## Plasma metabolites of people with asthma on inhaled fluticasone (positive-ion LC-MS)

Plasma was taken from adults and adolescents with asthma after two weeks of inhaled fluticasone propionate, a corticosteroid that damps airway inflammation. Blood was drawn into EDTA tubes, kept on ice and spun within two hours. The samples come from a pharmacogenetic cohort studying responses to β2-agonist bronchodilators, and polar metabolites were profiled by reversed-phase LC-MS in positive-ion mode.

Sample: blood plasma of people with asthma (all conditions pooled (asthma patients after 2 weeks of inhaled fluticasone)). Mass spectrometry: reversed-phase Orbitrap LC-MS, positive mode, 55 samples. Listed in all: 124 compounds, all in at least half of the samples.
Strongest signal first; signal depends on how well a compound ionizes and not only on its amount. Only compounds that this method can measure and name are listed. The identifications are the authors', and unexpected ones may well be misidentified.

| Compound | Found in |
| --- | --- |
| Proline | 55/55 |
| Leucine | 55/55 |
| Tryptophan | 55/55 |
| Creatinine | 55/55 |
| Phenylalanine | 55/55 |
| Carnitine | 55/55 |
| Isoleucine | 55/55 |
| Hexose | 55/55 |
| Valine or 5-Aminopentanoic acid or Norvaline | 55/55 |
| Creatine | 55/55 |
| 2-Hydroxyphenylalanine | 55/55 |
| Glutamine | 55/55 |
| Choline | 55/55 |
| Stachydrine | 55/55 |
| Methylhistidine | 55/55 |
| Histidine | 55/55 |
| gamma-Butyrobetaine | 55/55 |
| Pipecolic acid | 55/55 |
| Threonine or Homoserine | 55/55 |
| Arginine | 55/55 |
| GABA | 55/55 |
| Alanine or Sarcosine | 55/55 |
| LPC 16:0 | 55/55 |
| Pyroglutamic acid | 55/55 |
| CAR 3:0 | 55/55 |
| Citrulline | 55/55 |
| Taurine | 55/55 |
| Serotonin | 55/55 |
| Cysteine | 55/55 |
| Glycerophosphocholine | 55/55 |
| Kynurenine | 55/55 |
| N6,N6,N6-Trimethyllysine | 55/55 |
| N-Methyl-D-aspartic acid | 55/55 |
| Nicotinamide | 55/55 |
| CAR 4:0 | 55/55 |
| Hydroxyproline | 55/55 |
| Cysteinylglycine | 55/55 |
| Trigonelline | 55/55 |
| Lysine | 55/55 |
| 5-Hydroxymethylfurfural | 55/55 |
| Homocysteine | 55/55 |
| LPC 18:0 | 55/55 |
| Isovalerylcarnitine | 55/55 |
| N1-Methyl-4-pyridone-5-carboxamide | 55/55 |
| CAR 8:0 | 55/55 |
| LPE 20:4 | 55/55 |
| Allothreonine | 55/55 |
| N-alpha-Acetyllysine | 55/55 |
| Guanidinoacetic acid | 55/55 |
| Methionine sulfoxide | 55/55 |
| Glucosamine or Mannosamine | 55/55 |
| Asparagine | 55/55 |
| N-Acetylputrescine | 55/55 |
| Serine | 55/55 |
| Aspartic acid | 55/55 |
| O-Acetylserine | 55/55 |
| Allantoin | 55/55 |
| Glycine | 55/55 |
| Spermidine | 55/55 |
| Hexitol | 55/55 |
| Ornithine | 55/55 |
| Glycochenodeoxycholic acid | 55/55 |
| LPE 22:6 | 55/55 |
| N-Acetylglycine | 55/55 |
| 5-Hydroxyindoleacetic acid | 55/55 |
| Pantothenic acid | 55/55 |
| 2-Aminoadipic acid or N-Methylglutamic acid | 55/55 |
| Glycocholic acid | 55/55 |
| LPC 16:1 | 55/55 |
| N-Acetylhexosamine | 55/55 |
| LPE 18:1 | 55/55 |
| 5-Hydroxytryptophan | 55/55 |
| Hydroxypentanoylcarnitine | 55/55 |
| Citric acid | 55/55 |
| LPE 18:0 | 55/55 |
| 5-Aminolevulinic acid | 55/55 |
| Glycodeoxycholic acid | 55/55 |
| N-Acetylneuraminic acid | 55/55 |
| Carnosine | 55/55 |
| Hydroxyhippuric acid | 55/55 |
| Hexose disaccharide | 55/55 |
| Pentitol | 55/55 |
| LPE 22:4 | 55/55 |
| Phosphocholine | 55/55 |
| LPC 20:4 | 55/55 |
| Ribose | 55/55 |
| 3-Ureidopropionic acid | 55/55 |
| 2,6-Dimethylheptanoylcarnitine | 55/55 |
| Glycoursodeoxycholic acid | 55/55 |
| Anserine | 55/55 |
| Imidazoleacetic acid | 55/55 |
| N-Acetylarginine | 55/55 |
| Chenodeoxycholic acid | 55/55 |
| Kynurenic acid | 55/55 |
| Glucosamine 6-phosphate | 55/55 |
| Lactose | 55/55 |
| Uracil | 55/55 |
| Spermine | 55/55 |
| Methyl beta-D-galactoside | 55/55 |
| Leucyl-Proline | 55/55 |
| Lactic acid | 55/55 |
| N-Formylkynurenine | 55/55 |
| 2-Hydroxyglutaric acid | 55/55 |
| Dihydroxyquinoline | 55/55 |
| Homocysteine thiolactone | 52/55 |
| Anthranilic acid | 55/55 |
| 5-Hydroxy-N-formylkynurenine | 55/55 |
| Quinic acid | 55/55 |
| Riboflavin | 55/55 |
| Xanthurenic acid | 55/55 |
| N-Formylmethionine | 55/55 |
| Ursodeoxycholic acid | 55/55 |
| N-Formyl-5-hydroxykynurenamine | 55/55 |
| Cholic acid | 55/55 |
| 3-Methoxytyramine | 55/55 |
| Cytidine 2',3'-cyclic phosphate | 54/55 |
| Taurodeoxycholic acid | 54/55 |
| Gluconic acid or Gulonolactone | 49/55 |
| 3-Hydroxyanthranilic acid | 55/55 |
| S-Carboxymethylcysteine | 54/55 |
| Thiamine | 51/55 |
| N-Acetylaspartic acid | 55/55 |
| N-Acetyltryptophan | 53/55 |
| Taurocholic acid | 45/55 |

Amino acids (proline, the branched-chain amino acids, tryptophan, phenylalanine) lead the list, alongside creatinine, creatine, carnitine and short-chain acylcarnitines, which all ionize well in positive mode. Diet-derived compounds such as stachydrine and trigonelline appear, as do glycine-conjugated bile acids and lysophosphatidylcholines. Signal intensity depends strongly on ionization efficiency, so rank order is not a reliable guide to relative concentration.